## PA2713 (HTH hxlR-type domain-containing protein), Pseudomonas aeruginosa [Q9I0C9]

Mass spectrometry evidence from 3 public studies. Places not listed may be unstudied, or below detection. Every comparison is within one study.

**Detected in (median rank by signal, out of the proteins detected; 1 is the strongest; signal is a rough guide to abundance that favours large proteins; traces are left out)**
- cultured cells (Pseudomonas aeruginosa with Pseudomonas phage WCHPA-P1) | #1800 of 3400 (1 study)

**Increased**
- 10 µM D3 vs DMSO, in Pseudomonas aeruginosa PAO1 cells: 1.8× (n=4)

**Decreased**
- oxaborole-resistant mutant 5 vs wild type, in Pseudomonas aeruginosa cultured in LB medium to early stationary phase: 1.8× (n=4)
- oxaborole-resistant mutant 7 vs wild type, in Pseudomonas aeruginosa cultured in LB medium to early stationary phase: 2.2× (n=4)
- oxaborole-resistant mutant 10 vs wild type, in Pseudomonas aeruginosa cultured in LB medium to early stationary phase: 2.5× (n=4)
- oxaborole-resistant mutant 11 vs wild type, in Pseudomonas aeruginosa cultured in LB medium to early stationary phase: 2.5× (n=4)